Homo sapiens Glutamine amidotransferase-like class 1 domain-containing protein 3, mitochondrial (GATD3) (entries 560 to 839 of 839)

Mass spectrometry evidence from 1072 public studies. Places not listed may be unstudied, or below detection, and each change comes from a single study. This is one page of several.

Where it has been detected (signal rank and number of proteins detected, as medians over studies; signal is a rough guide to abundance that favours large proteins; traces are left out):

• trophectoderm-like cells | no. 2500 of 8600 (1 study)
• THP-1 cells (Homo sapiens with Mycobacterium marinum) | no. 1500 of 3100 (1 study)
• low-density neutrophils | no. 1500 of 3100 (1 study)
• 92-1 cells | no. 1500 of 2900 (1 study)
• HaCaT cells | no. 1700 of 3900 (5 studies, 840 to 3100)
• A549-hACE2 cells (Homo sapiens with Severe acute respiratory syndrome coronavirus 2) | no. 2300 of 6700 (1 study)
• pancreatic tumor epithelium | no. 1600 of 3200 (1 study)
• PSN1 cells | no. 2600 of 8900 (1 study)
• UMRC-2 cells | no. 1400 of 2400 (1 study)
• bronchial epithelial cells (Homo sapiens with Severe acute respiratory syndrome coronavirus 2) | no. 2100 of 5400 (1 study)
• HT-1080 cells | no. 1800 of 4200 (3 studies, 1200 to 2000)
• diffuse intrinsic pontine glioma cells | no. 1400 of 2600 (1 study)
• HK-2 cells (Homo sapiens with Severe acute respiratory syndrome coronavirus 2) | no. 1900 of 4300 (1 study)
• CFPAC-1 cells | no. 1300 of 2100 (1 study)
• foreskin fibroblasts | no. 2000 of 5100 (2 studies, 1000 to 3000)
• intermediate monocytes | no. 1800 of 4100 (1 study)
• A673 cells | no. 2200 of 5900 (2 studies, 1900 to 2500)
• BT-549 cells | no. 2000 of 4800 (3 studies, 1700 to 3600)
• AGS cells | no. 2100 of 5300 (3 studies, 1800 to 2200)
• SU-DIPGXIII cells | no. 1500 of 2600 (1 study)
• melanoma tumor | no. 1500 of 2700 (1 study)
• cortical neurons | no. 1400 of 2200 (1 study)
• fibroblasts (Homo sapiens with Murine respirovirus) | no. 2500 of 7300 (1 study)
• bone marrow stromal stem cells | no. 1800 of 3700 (1 study)
• HMC3 cells | no. 2700 of 8100 (2 studies, 1200 to 4100)
• HLE-B3 cells | no. 2000 of 4600 (1 study)
• bile duct | no. 2000 of 4600 (1 study)
• glomerulus | no. 1300 of 1900 (1 study)
• WPMY-1 cells | no. 1600 of 3100 (1 study)
• NCI-H1650 cells | no. 1700 of 3300 (1 study)
• glomeruli | no. 1300 of 1900 (1 study)
• thoracic aorta | no. 2500 of 6800 (1 study)
• D283 Med cells | no. 3000 of 9600 (1 study)
• A1847 cells | no. 2000 of 4400 (1 study)
• SUM159PT cells | no. 2200 of 5300 (3 studies, 920 to 2400)
• HGEK-16 gingival keratinocytes (Homo sapiens with Aggregatibacter actinomycetemcomitans) | no. 1800 of 3300 (1 study)
• prostate tumor orthograft (Homo sapiens with Mus musculus) | no. 1700 of 3000 (1 study)
• H441 cells | no. 2700 of 7700 (2 studies, 2500 to 2900)
• HK-2 cells | no. 2100 of 4600 (2 studies, 1100 to 3100)
• brain microvascular endothelial cells | no. 2400 of 5900 (2 studies, 1900 to 2900)
• HPAC cells | no. 2400 of 6100 (1 study)
• KM12SM cells | no. 2600 of 6700 (1 study)
• BLM cells | no. 2800 of 7700 (1 study)
• naive pluripotent stem cells | no. 2100 of 4300 (1 study)
• HGEK-16 gingival keratinocytes | no. 1800 of 3100 (1 study)
• SK-HEP-1 cells | no. 1900 of 3600 (1 study)
• BEAS-2B cells | no. 2300 of 5100 (2 studies, 1400 to 3100)
• RPTEC/TERT1 cells | no. 2000 of 4000 (1 study)
• Tig120 fibroblasts | no. 1900 of 3500 (1 study)
• NCH82 cells | no. 1600 of 2600 (1 study)
• ERα-CALUX cells | no. 2200 of 4700 (1 study)
• HGEK-16 gingival keratinocytes (Homo sapiens with Aggregatibacter aphrophilus with Aggregatibacter actinomycetemcomitans) | no. 1900 of 3300 (1 study)
• neutrophils | no. 1800 of 3100 (4 studies, 1300 to 2800)
• HFFF-TERT fibroblasts (Homo sapiens with human cytomegalovirus) | no. 2500 of 5800 (1 study)
• U-87 MG cells | no. 2500 of 5700 (2 studies, 1500 to 3500)
• cholangiocytes | no. 2900 of 7500 (1 study)
• hCMEC/D3 cells | no. 2500 of 5500 (2 studies, 970 to 4000)
• MO3.13 cells | no. 1900 of 3200 (1 study)
• Capan-2 cells | no. 1600 of 2400 (1 study)
• HGEK-16 gingival keratinocytes (Homo sapiens with Aggregatibacter aphrophilus) | no. 1900 of 3300 (1 study)
• CaOV3 cells | no. 2400 of 5000 (1 study)
• HFF-1 cells (Homo sapiens with Monkeypox virus) | no. 1900 of 3000 (1 study)
• neuroblastoma cells | no. 2100 of 3800 (1 study)
• glioma stem cells | no. 2900 of 7000 (1 study)
• RMG-1 cells | no. 1800 of 2500 (1 study)
• Hs 766T cells | no. 1900 of 2700 (1 study)
• SeAx cells | no. 2200 of 3500 (1 study)
• hTERT RPE-1 cells | no. 2900 of 6100 (2 studies, 2300 to 3400)
• neuroepithelial stem cells | no. 2100 of 3200 (1 study)
• RC-K8 cells | no. 3300 of 7800 (1 study)
• OE33 cells | no. 2500 of 4600 (2 studies, 1800 to 3200)
• Hs 578T cells | no. 2800 of 5500 (1 study)
• HaCaT cells (Homo sapiens with Human alphaherpesvirus 1) | no. 3000 of 5800 (1 study)
• MelJuSo cells | no. 2800 of 5000 (2 studies, 1500 to 4100)
• ACHN cells | no. 2300 of 3400 (1 study)
• HUVEC-CS cells | no. 3100 of 5900 (1 study)
• KM12L4a cells | no. 3200 of 5600 (1 study)
• KM12 cells | no. 3200 of 5500 (2 studies, 2500 to 4000)
• EGI-1 cells | no. 3300 of 5800 (1 study)
• HCCLM3 cells | no. 3300 of 5800 (1 study)
• HFF cells infected with parasites (Toxoplasma gondii with Homo sapiens) | no. 2800 of 4000 (1 study)
• IGROV1 cells | no. 3600 of 5200 (1 study)

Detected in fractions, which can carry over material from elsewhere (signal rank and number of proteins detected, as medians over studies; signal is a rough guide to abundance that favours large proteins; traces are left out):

• HEK293 cells, mitochondria | no. 93 of 2900 (7 studies, 19 to 1300)
• HAP1 cells, mitochondria | no. 140 of 2700 (1 study)
• HEK293T cells, mitochondria | no. 150 of 2800 (3 studies, 110 to 240)
• substantia nigra, synaptosomes | no. 120 of 1100 (1 study)
• spinal cord, synaptoneurosomes | no. 280 of 5500 (1 study)
• U2OS cells, mitochondrial membranes | no. 250 of 3600 (1 study)
• HCT116 cells, mitochondria | no. 140 of 1000 (1 study)
• cerebral cortex, insoluble fraction | no. 150 of 1200 (1 study)
• brain, sarkosyl-insoluble fraction | no. 220 of 2500 (1 study)
• liver, RIPA-insoluble fraction | no. 180 of 1600 (1 study)
• brain white matter, myelin | no. 310 of 4600 (1 study)
• fibroblasts, mitochondria | no. 240 of 2300 (1 study)
• liver, mitochondria | no. 120 of 520 (1 study)
• skeletal muscle, mitochondria-enriched fraction | no. 170 of 1100 (1 study)
• MCF7 cells, membrane and organelle fraction | no. 220 of 1800 (1 study)
• liver, low-speed pellet | no. 320 of 3600 (1 study)
• cerebral cortex, synaptoneurosomes | no. 390 of 5400 (1 study)
• HEK293F cells, microsomes | no. 320 of 3500 (1 study)
• MDS-L cells, nucleus | no. 280 of 2400 (1 study)
• K562 cells, mitochondria soluble fraction | no. 280 of 2200 (1 study)
• SH-SY5Y cells, mitochondria | no. 340 of 3000 (1 study)
• HEK293 cells, soluble fraction | no. 440 of 4300 (1 study)
• K562 cells, mitochondria | no. 410 of 3100 (1 study)
• induced pluripotent stem cells, mitochondria-enriched membranes | no. 420 of 3300 (1 study)
• liver, RIPA-soluble fraction | no. 360 of 2200 (1 study)
• HEK293 cells, nucleoplasm | no. 500 of 4000 (1 study)
• THP-1 cells, culture medium | no. 350 of 2000 (1 study)
• substantia nigra, neuromelanin granules | no. 370 of 1800 (1 study)
• MDA-MB-231 cells, membranes | no. 580 of 4300 (1 study)
• cerebral cortex, microvessels | no. 710 of 6100 (1 study)
• iPSC-derived astrocytes, culture medium | no. 530 of 3100 (1 study)
• fibroblasts, mitochondria-enriched membranes | no. 520 of 3100 (1 study)
• MIA PaCa-2 cells, soluble fraction | no. 450 of 2000 (1 study)
• glioblastoma cells, culture medium | no. 490 of 2300 (1 study)
• HCT116 cells, cytoplasm | no. 580 of 3200 (1 study)
• SH-SY5Y cells, cell surface | no. 540 of 2300 (1 study)
• frontal cortex, aggregate-depleted supernatant | no. 450 of 1500 (1 study)
• cerebral cortex, sarkosyl-insoluble fraction | no. 500 of 1800 (1 study)
• glioblastoma cells, mitochondria-associated membranes | no. 1000 of 7500 (1 study)
• apoptotic bodies, extracellular vesicles | no. 560 of 2200 (1 study)
• Caco-2 cells, culture medium | no. 550 of 2000 (1 study)
• HCT116 cells, nucleus | no. 800 of 4100 (2 studies, 780 to 820)
• frontal cortex, sarkosyl-insoluble fraction | no. 580 of 2100 (1 study)
• HCT116 cells, culture medium | no. 660 of 2500 (1 study)
• neuroblastoma xenograft, plasma membrane | no. 900 of 4300 (1 study)
• U2OS cells, mitochondria-enriched membranes | no. 860 of 3900 (1 study)
• iPSC-derived motor neurons, synaptosomes | no. 820 of 3300 (1 study)
• LAPC-4 cells, extracellular vesicles | no. 1100 of 5600 (1 study)
• RPMI 8226 cells, cell surface | no. 910 of 3400 (1 study)
• AMO-1 cells, cell surface | no. 900 of 3300 (1 study)
• foreskin fibroblasts, cytoplasm | no. 1200 of 5900 (1 study)
• H1299 cells, nuclear inclusions | no. 930 of 3300 (1 study)
• engineered vascular tissue, soluble extract | no. 1400 of 8100 (1 study)
• pancreatic ductal adenocarcinoma cells, secretome | no. 930 of 3100 (1 study)
• fibroblasts, organelles | no. 1400 of 6700 (1 study)
• pancreatic cancer cell lines, cell surface | no. 1100 of 3600 (1 study)
• retinal pigment epithelium, mitochondria-enriched fraction | no. 1200 of 4100 (1 study)
• fibroblasts, organelles (Homo sapiens with Murine respirovirus) | no. 1600 of 6700 (1 study)
• HEK293F cells, cytoplasm | no. 1500 of 5700 (1 study)
• fibroblasts, nucleus | no. 1900 of 6600 (1 study)
• fibroblasts, nucleus (Homo sapiens with Murine respirovirus) | no. 2000 of 6600 (1 study)

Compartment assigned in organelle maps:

• mitochondrion | MRC-5 cells, fibroblasts, HFFF2 cells, U2OS cells, HEK293 cells, THP-1 cells, A549 cells

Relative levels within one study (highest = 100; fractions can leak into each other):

• prostate cancer cell lines 100, haematopoietic and lymphoid cancer cell lines 66, biliary tract cancer cell lines 48, autonomic ganglia cancer cell lines 45, down to pleura cancer cell lines 21
• MDA-MB-157 cells 100, HCC1419 cells 98, T47D cells 86, MCF7 cells 80, down to CAL-51 cells 48
• hepatocytes 100, Kupffer cells 44, hepatic stellate cells 7, liver sinusoidal endothelial cells 4
• induced pluripotent stem cells 100, HT-29 cells 67, RKO cells 50
• BV-173 cells cell surface 100, REH cells cell surface 66, TOM-1 cells cell surface 36, EBV B lymphoblastoid cells cell surface 27, down to BEL-1 cells cell surface 22
• SET-2 cells 100, HL-60 cells 97, Kasumi-1 cells 71, Mono-Mac-6 cells 69, down to PL-21 cells 15
• KYSE-270 cells 100, TT cells 82, SU.86.86 cells 82, COR-L24 cells 44
• NUGC cells 100, MKN cells 44, HFE cells 30
• MCF7 cells 100, K562 cells 66, NCI-H2030 cells 49, SK-MEL-2 cells 47, down to BLM cells 9
• SW1990 cells 100, MIA PaCa-2 cells 89, PANC-1 cells 79, AsPC-1 cells 72, down to HPAC cells 42
• pancreatic stellate cells 100, PANC-1 and stellate cell co-culture 44, PANC-1 cells 42
• KURAMOCHI cells 100, OVSAHO cells 86, NIH:OVCAR-3 cells 81, A2780 cells 56, down to JHOC-5 cells 15
• gastric tumor tissue immune cells 100, gastric tumor tissue 53, gastric tumor stroma 42
• MOLM-16 cells 100, NOMO-1 cells 65, K562 cells 34
• MCF10A cells 100, BT-549 cells 44, MDA-MB-231 cells 36
• fractions of MDA-MB-231 cells: motile vesicles 100, blebbisomes 44, large extracellular vesicles 19, small extracellular vesicles 4

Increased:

• 22Rv1 prostate cancer cells vs benign RWPE-1 cells, both in MEM — human 22Rv1 prostate cancer cells vs human RWPE-1 benign prostate epithelial cells — 1.6× (n=3)
• TWS119 (7 µmol/L) vs DMSO — chronically stimulated human primary CD8+ T cells expanded in culture — 1.7× (n=3)
• cortical organoids (IDMA medium) vs undifferentiated iPSCs — 10-week cortical organoids differentiated from human induced pluripotent stem cells vs human induced pluripotent stem cells (UCLiOO017-A-1 line) — 2.2× (n=3)
• cortical organoids (BrainPhys medium) vs undifferentiated iPSCs — 10-week cortical organoids differentiated from human induced pluripotent stem cells vs human induced pluripotent stem cells (UCLiOO017-A-1 line) — 2.7× (n=3)
• 14 days of differentiation (PBS) vs undifferentiated — human neural stem cells differentiated in culture for 14 days vs human neural stem cells in culture — 1.7× (n=3)
• 30 days of differentiation vs undifferentiated stem cells — human neocortex-derived neuroepithelial stem cell cultures — 2.4× (n=3)
• 60 days of differentiation vs undifferentiated stem cells — human neocortex-derived neuroepithelial stem cell cultures — 3.8× (n=3)
• 90 days of differentiation vs undifferentiated stem cells — human neocortex-derived neuroepithelial stem cell cultures — 3.5× (n=3)
• 120 days of differentiation vs undifferentiated stem cells — human neocortex-derived neuroepithelial stem cell cultures — 3.3× (n=2)
• doxycycline-induced EWSR1-FLI1 knockdown vs untreated — human EW-7 Ewing sarcoma cells with doxycycline-inducible EWSR1-FLI1 shRNA — 1.6× (n=3)
• MRPS27 knockout vs wild type — human HEK293 cells — 1.9× (n=4)
• chronic heat stress 39 °C for 4 days vs 37 °C, Hsp90α knockout — human HEK293T cells — 1.6× (n=3)
• HNF4A SUMO consensus motif mutant (K365R, D367A) vs wild type, at day 9 — hepatic progenitor cells (day 9 of differentiation) derived from human embryonic stem cells — 1.9× (n=4)
• venetoclax-azacitidine resistant subline vs parental — human HL-60 acute myeloid leukemia cells — 2× (n=4)
• narciclasine (24 h) vs DMSO — human HMC3 microglial cells — 1.6× (n=3)
• Torin2 (24 h) vs DMSO — human HMC3 microglial cells — 1.6× (n=3)
• PSTK knockout vs wild type — human HT-1080 cells — 1.8× (n=5)
• PSTK knockout vs wild type, both treated with BSO — human HT-1080 cells — 2× (n=5)
• PHLDA1 silencing vs control shRNA — human IMR-32 neuroblastoma cells stably transduced with shRNA lentivirus — 1.5× (n=5)
• induced hepatocytes vs iPSCs, both control — induced hepatocytes differentiated from human iPSCs in culture vs human induced pluripotent stem cells — 2.7× (n=5)
• day 7 of neuronal induction vs undifferentiated iPSCs — human iPSC-derived cells carrying doxycycline-inducible NGN2, cultured feeder-free — 1.7× (n=3)
• day 14 of neuronal induction vs undifferentiated iPSCs — human iPSC-derived cells carrying doxycycline-inducible NGN2, cultured feeder-free — 1.7× (n=3)
• day 5 vs day 0 of doxycycline-induced NGN3 differentiation — human NGN3-inducible iPSC-derived neurons (NGN3m line) differentiated in culture — 2.3× (n=3)
• day 5 vs day 3 of doxycycline-induced NGN3 differentiation — human NGN3-inducible iPSC-derived neurons (NGN3m line) differentiated in culture — 2.2× (n=3)
• day 7 of differentiation vs day 0 iPSCs — human Ff-I01 iPSCs differentiated into hepatocyte-like cells in 2D culture — 1.5× (n=3)
• day 9 of differentiation vs day 0 iPSCs — human Ff-I01 iPSCs differentiated into hepatocyte-like cells in 2D culture — 1.5× (n=3)
• day 11 of differentiation vs day 0 iPSCs — human Ff-I01 iPSCs differentiated into hepatocyte-like cells in 2D culture — 2× (n=3)
• day 13 of differentiation vs day 0 iPSCs — human Ff-I01 iPSCs differentiated into hepatocyte-like cells in 2D culture — 2.8× (n=3); this study has 2 more such comparisons
• PMA vs untreated, in SNORD127-inactivated cells — human K562 cells with SNORD127 gene inactivated — 2× (n=3)
• PMA vs untreated, in SNORD98-inactivated cells — human K562 cells with SNORD98 gene inactivated — 1.8× (n=4)
• PMA vs untreated, in SNORD91A-inactivated cells — human K562 cells with SNORD91A gene inactivated — 2.1× (n=4)
• LNCaP prostate cancer cells vs benign RWPE-1 cells, both in MEM — human LNCaP prostate cancer cells vs human RWPE-1 benign prostate epithelial cells — 2.1× (n=3)
• compound T (48 h) vs DMSO — human LNCaP cells — 1.6× (n=3)
• day 15 of differentiation vs day 0, wild type — human LUHMES cells differentiated towards neurons in culture — 1.7× (n=3)
• doxycycline-induced EWSR1-FLI1 knockdown vs untreated — human MHH-ES-1 Ewing sarcoma cells with doxycycline-inducible EWSR1-FLI1 shRNA — 1.8× (n=3)
• E14 (1 µM, 18 h) vs DMSO — human MM.1S multiple myeloma cells — 2× (n=4)
• ALKAL2 with lorlatinib vs ALKAL2 alone, 24 h — human NB1 neuroblastoma cells — 1.4× (n=2)
• 500 nM brequinar (7 days) vs DMSO — human PaTu-8902 pancreatic cancer cells — 1.3× (n=3)
• 5 uM brequinar (7 days) vs DMSO — human PaTu-8902 pancreatic cancer cells — 1.3× (n=3)
• day 8 vs day 0 of neuronal induction, 2D culture — human ReNcell neural stem cells differentiated into neurons — 1.6× (n=2)
• day 18 vs day 0 of neuronal induction, 2D culture — human ReNcell neural stem cells differentiated into neurons — 2.3× (n=2)
• day 3 vs day 0 of neuronal induction, 3D culture — human ReNcell neural stem cells differentiated into neurons — 1.4× (n=2)
• day 8 vs day 0 of neuronal induction, 3D culture — human ReNcell neural stem cells differentiated into neurons — 1.5× (n=2)
• day 18 vs day 0 of neuronal induction, 3D culture — human ReNcell neural stem cells differentiated into neurons — 1.4× (n=2)
• 10 µM TBBPA vs DMSO (8 days) — in vitro differentiated human SGBS adipocytes — 1.5× (n=4)
• 10 µM TBBPS vs DMSO (8 days) — in vitro differentiated human SGBS adipocytes — 1.7× (n=4)
• long-term endurance training vs untrained, in men — vastus lateralis skeletal muscle of adult men — 1.4× (n=9)
• long-term endurance training vs untrained, in women — vastus lateralis skeletal muscle of adult women — 1.6× (n=8)
• FB23-2 (8 µM, 24 h) vs DMSO — patient-derived SU-DIPGXIII diffuse midline glioma cells — 3.1× (n=3)
• MZ1-resistant vs parental — human SUM159 breast cancer cells — 1.8× (n=4)
• MVA infection (12 h) vs mock-infected (12 h) — PMA-differentiated human THP-1 macrophages — 1.4× (n=2)
• MVA infection with cytosine arabinoside (12 h) vs mock-infected (12 h) — PMA-differentiated human THP-1 macrophages — 1.4× (n=2)
• PMA-differentiated M0 macrophages vs undifferentiated THP-1 monocytes — PMA-differentiated human THP-1 macrophages vs human THP-1 cells — 3.3× (n=3)

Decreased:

• auranofin vs untreated control — human A375 melanoma cells — 1.6× (n=3)
• ulcerative colitis affected area vs control — ascending colon biopsies from pediatric patients — 2× (n=30)
• EBV infection (2 days) vs uninfected — primary B cells isolated from human peripheral blood and cultured — 1.7× (n=3)
• EBV infection (4 days) vs uninfected — primary B cells isolated from human peripheral blood and cultured — 2.9× (n=3)
• EBV infection (7 days) vs uninfected — primary B cells isolated from human peripheral blood and cultured — 3× (n=3)
• EBV infection (14 days) vs uninfected — primary B cells isolated from human peripheral blood and cultured — 2.8× (n=3)
• EBV infection (28 days) vs uninfected — primary B cells isolated from human peripheral blood and cultured — 2.7× (n=3)
• BT-549 triple-negative breast cancer cells vs non-tumorigenic MCF-10A cells — human BT-549 breast cancer cells vs human MCF-10A breast epithelial cells — 2× (n=9)
• RS-35d (20 µM, 24 h) vs DMSO vehicle — human BxPC-3 pancreatic ductal adenocarcinoma cells — 4.4× (n=3)
• 96 h after BCR stimulation vs before stimulation — primary chronic lymphocytic leukemia B cells from peripheral blood of patients, cultured ex vivo — 1.7× (n=6)
• colorectal cancer vs adenoma — colorectal carcinoma tissue vs colorectal adenoma tissue — 1.8× (n=30)
• colorectal adenocarcinoma vs matched benign colonic mucosa — colorectal adenocarcinoma tissue of colorectal cancer patients vs colonic mucosa of colorectal cancer patients — 1.5× (n=15)
• BRG1 knockout after 8 months vs early time point — human HCT116 colorectal cancer cells — 1.3× (n=2)
• CSC-enriched spheroids in serum-free 3D culture vs adherent parental cells in serum-containing medium — human HCT116 colorectal cancer cells — 3.4× (n=3)
• GTPBP8 knockout vs wild type — mitochondria isolated from human HEK293 cells — 1.8× (n=3)
• HNF4A DNA-binding domain deletion vs wild type, at day 9 — hepatic progenitor cells (day 9 of differentiation) derived from human embryonic stem cells — 1.5× (n=4)
• HNF4A DNA-binding domain deletion vs wild type, at day 16 — immature hepatocytes (day 16 of differentiation) derived from human embryonic stem cells — 2× (n=4)
• chromophobe renal cell carcinoma tumour vs adjacent healthy kidney tissue — adjacent non-tumour kidney tissue from patients with chromophobe renal cell carcinoma — 2.2× (n=10)
• diabetic kidney disease vs non-diseased kidney — formalin-fixed paraffin-embedded kidney explant tissue from humans — 1.7× (n=5)
• day 34 vs day 22 of differentiation — kidney organoids differentiated from human induced pluripotent stem cells — 1.8× (n=3)
• hepatocellular carcinoma tumor vs adjacent non-tumor tissue — liver tissue from patients with hepatocellular carcinoma — 2.9× (n=124)
• hepatocellular carcinoma tumor vs matched adjacent non-tumor tissue — liver tissue of hepatocellular carcinoma patients — 1.8× (n=8)
• severe alcohol-related hepatitis vs healthy liver — RIPA-soluble protein fraction of human liver tissue — 4.7× (n=11)
• severe alcohol-related hepatitis vs alcohol-related cirrhosis — RIPA-soluble protein fraction of human liver tissue — 3× (n=12)
• MALAT1 knockdown vs negative control — human LM3 hepatocellular carcinoma cells — 1.8× (n=3)
• TR-57 (150 nM, 48 h) vs DMSO vehicle — human MDA-MB-231 triple-negative breast cancer cells — 2.4× (n=11)
• MDA-MB-231 triple-negative breast cancer cells vs non-tumorigenic MCF-10A cells — human MDA-MB-231 breast cancer cells vs human MCF-10A breast epithelial cells — 2.8× (n=9)
• acinar cell carcinoma vs normal — formalin-fixed paraffin-embedded pancreas tissue from people — 1.5× (n=9)
• pancreatoblastoma vs normal — formalin-fixed paraffin-embedded pancreas tissue from people — 2× (n=9)
• pancreatic ductal adenocarcinoma vs normal — formalin-fixed paraffin-embedded pancreas tissue from people — 2× (n=9)
• 48 h after enzymatic dissociation vs undissociated monolayer — human induced pluripotent stem cell-derived retinal pigment epithelium monolayers — 1.4× (n=3)
• palbociclib alone (enlarged) vs palbociclib plus Torin1 for 6 days — human RPE1 cells arrested in G1 with palbociclib — 1.4× (n=3)
• Sertoli cell only syndrome vs obstructive azoospermia with normal spermatogenesis — formalin-fixed paraffin-embedded testis biopsies from men with azoospermia — 6.2× (n=9)
• 32 °C vs 37 °C in non-silencing control cells — human U-2 OS osteosarcoma cells — 1.5× (n=4)
• 32 °C vs 37 °C in CPSF6 knockdown cells — human U-2 OS osteosarcoma cells — 1.9× (n=4)
• TNF plus Smac mimetic plus IDN-6556 (3 h) vs untreated — culture supernatant of human U937 cells — 4.3× (n=4)

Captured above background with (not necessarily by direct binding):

• COX4-Flag pull-down vs COA7 knockout control — anti-FLAG pull-downs from human cultured cells — 2.1× (n=3)
• E273T envelope pull-down vs control pull-down — anti-FLAG pull-downs from human HaCaT keratinocytes expressing FLAG-tagged dengue virus envelope protein — quantified only in HaCaT E273T (n=3)
• MTS-APEX2 labelling pull-down vs negative control — streptavidin pull-downs of biotin-labelled proteins from human HEK293 cells expressing mitochondrial matrix-targeted APEX2 — 21× (n=3)
• lysosomal APEX2 (LAMP1) vs cytosolic APEX2 (NES) — streptavidin pull-downs of APEX2-biotinylated proteins from human HEK293T cells — 2.6× (n=3)
• AIFM1-HA pull-down vs mock — anti-HA pull-downs from human HEK293T AIFM1 knockout cells — quantified only in AIFM1-HA (n=4)
• NUDT5-3xFlag pull-down vs untagged control pull-down — anti-FLAG pull-downs from human HEK293T cells — 3× (n=3, technical repeats)
• NUDT5 Y74F-3xFlag pull-down vs untagged control pull-down — anti-FLAG pull-downs from human HEK293T cells — 3.1× (n=3, technical repeats)
• AFG3L2-His pull-down vs cells without His-tagged bait — anti-His pull-downs from human HEK293T Flp-In T-REx cells after DSP cross-linking and digitonin lysis — 2.5× (n=4)
• AFG3L2 E408Q-His pull-down vs cells without His-tagged bait — anti-His pull-downs from human HEK293T Flp-In T-REx cells after DSP cross-linking and digitonin lysis — 2.6× (n=4)

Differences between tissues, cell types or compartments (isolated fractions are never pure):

• primary adipocytes vs stromal vascular fraction — Homo sapiens — 2.3× lower (n=7)
• anion exchange late peak vs protein extract — guanidine-HCl extracts of thoracic aortic aneurysm tissue from patients — 17× lower (n=4)
• heparin cation exchange peak vs protein extract — guanidine-HCl extracts of thoracic aortic aneurysm tissue from patients — 4.9× lower (n=4)
• density fraction 4 (endo-lysosomal-enriched EVs) vs fraction 1 (plasma membrane-enriched EVs) — extracellular vesicles isolated by density gradient from postmortem brain tissue of individuals with Alzheimer's disease — 2.1× lower (n=8)
• density fraction 7 (mitochondria-enriched EVs) vs fraction 4 (endo-lysosomal-enriched EVs) — extracellular vesicles isolated by density gradient from postmortem brain tissue of individuals with Alzheimer's disease — 3.2× higher (n=8)
• density fraction 8 vs fraction 1 — extracellular vesicles isolated by density gradient from postmortem brain tissue of individuals with Alzheimer's disease — 2.7× higher (n=5)
• immune-enriched vs tumor-enriched cellular neighborhood — archival FFPE triple-negative breast cancer tissue, laser-microdissected cellular neighborhoods — 2.2× lower (n=4)
• CD8+ T cells vs B cells — Homo sapiens — 1.6× lower (n=4)
• nucleus vs cytoplasm in mock-infected cells — Homo sapiens cultured cells — 6.2× lower (n=4)
• hepatic stellate cells vs hepatocytes — Homo sapiens — 9.7× lower (n=3)
• HT-29 cells vs iPSCs — Homo sapiens — 1.4× lower (n=3)
• Huh-7 Lunet hepatoma cells vs HEK293 cells — Homo sapiens — 2× lower (n=4)
• 30,000 g pellet vs 10,000 g pellet — extracellular vesicles from conditioned medium of human Jurkat cells — 7.3× lower (n=3)
• 100,000 g pellet vs 10,000 g pellet — extracellular vesicles from conditioned medium of human Jurkat cells — 27× lower (n=3)
• KURAMOCHI vs CAOV3 cells — Homo sapiens — 2.2× higher (n=6)
• liver sinusoidal endothelial cells vs hepatocytes — Homo sapiens — 23× lower (n=3)
• MoVes vs small EVs — extracellular vesicles from human MDA-MB-231 breast cancer cells — 24× higher (n=3)
• monocytes vs CD8+ T cells — Homo sapiens — 1.5× lower (n=4)
• PC3 vs 22RV1 cells, both vehicle controls in full medium — Homo sapiens — 1.7× lower (n=2)
• RKO cells vs iPSCs — Homo sapiens — 2× lower (n=3)
• type 2 vs type 1 fibres, before training — Homo sapiens — 1.6× lower (n=4)
• white matter vs cortex in control brain — laser-microdissected formalin-fixed post-mortem human brain tissue — 1.6× lower (n=3)